Fam114a2 Family with sequence similarity 114, member A2, Rattus norvegicus [A0A8I6APK7]

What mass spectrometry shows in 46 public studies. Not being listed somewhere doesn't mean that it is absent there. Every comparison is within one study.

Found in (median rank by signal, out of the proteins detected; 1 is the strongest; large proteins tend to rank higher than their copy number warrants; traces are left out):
cardiac fibroblasts; no. 800 of 2800 (1 study)
INS-1E cells; no. 1600 of 6300 (2 studies, 1100 to 2200)
nucleus accumbens; no. 1600 of 5900 (2 studies, 1500 to 1700)
cultured neuronal cells; no. 1800 of 6300 (1 study)
neurointermediate lobe of pituitary; no. 1900 of 7400 (2 studies, 890 to 2900)
left ventricle; no. 1600 of 5400 (1 study)
right ventricle; no. 1800 of 5300 (1 study)
cardiomyocytes; no. 1600 of 4200 (2 studies, 1100 to 2100)
left atrium; no. 1800 of 5600 (1 study)
astrocytes; no. 1500 of 3700 (1 study)
right atrium; no. 2000 of 5700 (1 study)
primitive heart tube; no. 2300 of 7100 (1 study)
medial prefrontal cortex; no. 1900 of 4500 (1 study)
PC12 cells; no. 1800 of 3900 (1 study)
heart primordium; no. 2500 of 7200 (1 study)
cerebellum molecular layer; no. 2100 of 5100 (1 study)
lung; no. 2600 of 7600 (2 studies, 2500 to 2700)
INS-1 cells; no. 2200 of 5000 (1 study)
heart left ventricle; no. 1800 of 3300 (1 study)
trigeminal ganglion; no. 2200 of 4800 (1 study)
hippocampus; no. 2300 of 4800 (5 studies, 1800 to 3200)
RCS cells; no. 1900 of 3400 (1 study)
medial amygdala; no. 2200 of 4500 (1 study)
testis; no. 2500 of 5600 (1 study)
kidney; no. 2900 of 7300 (3 studies, 2500 to 3400)
spermatids; no. 2300 of 4200 (1 study)
skeletal muscle; no. 2100 of 3400 (1 study)
liver; no. 2300 of 4100 (3 studies, 1600 to 5000)
bone marrow mesenchymal stromal cells; no. 3000 of 7300 (1 study)
submandibular gland; no. 2600 of 4700 (1 study)
brain; no. 2900 of 5700 (2 studies, 2200 to 3500)
spinal cord; no. 3100 of 6700 (2 studies, 2800 to 3400)
cerebellar white matter; no. 2700 of 4900 (1 study)
spermatocytes; no. 2500 of 4300 (1 study)
heart; no. 2700 of 4600 (5 studies, 1500 to 3300)
NR8383 cells; no. 3000 of 6000 (1 study)
neocortex; no. 2200 of 3300 (1 study)
cortical neurons; no. 2900 of 4700 (1 study)
frontal cortex; no. 3400 of 5800 (2 studies, 2600 to 4200)

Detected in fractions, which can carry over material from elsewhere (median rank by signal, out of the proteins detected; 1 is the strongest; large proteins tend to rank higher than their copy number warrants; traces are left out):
INS-1E cells, cytoplasm; no. 1400 of 6800 (1 study)

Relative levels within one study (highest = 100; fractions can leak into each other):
skeletal muscle 100, testis 71, lung 64, kidney 40
fractions of INS-1E cells: cytoplasm 100, whole 45, nucleus 13, membranes 11

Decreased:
hearts of young Sprague-Dawley rats, males and females pooled | doxorubicin vs saline | 3.7× (n=6)

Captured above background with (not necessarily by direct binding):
streptavidin pull-downs of pacSph-labelled sphingolipid-protein complexes from Sgpl1-knockout rat Ins1E cells | UV crosslinking vs no UV, after pacSph labelling | 8.6× (n=4, technical repeats)

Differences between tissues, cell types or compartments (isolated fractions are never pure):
Rattus norvegicus | cardiac fibroblasts vs cardiomyocytes | 1.5× higher (n=3)
Rattus norvegicus INS-1E cells | membrane fraction vs total lysate | 3.7× lower (n=3)
Rattus norvegicus INS-1E cells | nucleus vs total lysate | 3.1× lower (n=3)
Rattus norvegicus | leg muscle vs kidney | 2.7× higher (n=4)
Rattus norvegicus | testis vs kidney | 1.8× higher (n=4)